## rpb6 DNA-directed RNA polymerases I, II, and III subunit RPABC2, Schizosaccharomyces pombe [P36595]

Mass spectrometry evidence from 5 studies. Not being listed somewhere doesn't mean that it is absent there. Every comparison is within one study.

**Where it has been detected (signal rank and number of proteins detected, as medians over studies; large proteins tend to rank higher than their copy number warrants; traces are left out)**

* cultured cells  no. 1400 of 2400 (2 studies)

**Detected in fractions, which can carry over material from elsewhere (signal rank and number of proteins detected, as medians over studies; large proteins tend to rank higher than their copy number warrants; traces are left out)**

* cultured cells, culture medium  no. 480 of 2800 (1 study)

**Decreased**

* thiamine (6 h, slp1 repression) vs 0 h [fission yeast p41-nmt1:slp1 cells grown in EMM]: 1.8× (n=4)
* phosphate-free medium for 8 h vs before starvation [Schizosaccharomyces pombe whole-cell lysates]: 1.6×
* phosphate-free medium for 12 h vs before starvation [Schizosaccharomyces pombe whole-cell lysates]: 1.8×
* phosphate-free medium for 24 h vs before starvation [Schizosaccharomyces pombe whole-cell lysates]: 2.1×
* phosphate starvation for 12 h vs phosphate-replete medium [culture medium of Schizosaccharomyces pombe cells grown in defined synthetic medium for 12 h]: 2.8× (n=3)

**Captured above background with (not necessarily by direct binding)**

* GFP-CENP-A (Cnp1) pull-down vs untagged control [anti-GFP pull-downs of MNase-solubilized chromatin from fission yeast cells]: 26× (n=4)
* Hap2-GFP pull-down vs untagged control [anti-GFP pull-downs from fission yeast cells]: quantified only in Hap2-GFP bait (n=3)